# clpX (ATP-dependent Clp protease ATP-binding subunit ClpX) in Proteus mirabilis

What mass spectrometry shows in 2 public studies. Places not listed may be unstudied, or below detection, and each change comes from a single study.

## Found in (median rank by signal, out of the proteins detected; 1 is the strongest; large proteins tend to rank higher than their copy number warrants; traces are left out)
- cultured cells  no. 160 of 1700 (1 study)
- biofilm (Proteus mirabilis with Escherichia coli with Enterococcus faecalis)  no. 710 of 5700 (1 study)
- biofilm (Proteus mirabilis with Escherichia coli)  no. 750 of 5300 (1 study)
- biofilm (Proteus mirabilis with Enterococcus faecalis)  no. 740 of 5000 (1 study)